# Drosophila melanogaster Fgop2 – FGFR1 oncogene partner 2 homolog [Q9VM65]

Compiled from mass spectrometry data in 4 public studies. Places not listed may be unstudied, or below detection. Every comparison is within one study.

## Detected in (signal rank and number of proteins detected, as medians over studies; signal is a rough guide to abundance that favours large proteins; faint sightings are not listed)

- testis  #1000 of 5700 (1 study)
- prepupa  #4400 of 6900 (1 study)

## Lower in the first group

- Fl(2)d knockdown vs lacZ control knockdown [Drosophila S2R+ cells]: 1.6× (n=4)

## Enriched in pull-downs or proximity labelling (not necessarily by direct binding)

- dSTING-MiniTurbo pull-down vs EGFP control [streptavidin pull-downs of biotinylated proteins from Drosophila S2 cells]: 9.3× (n=6)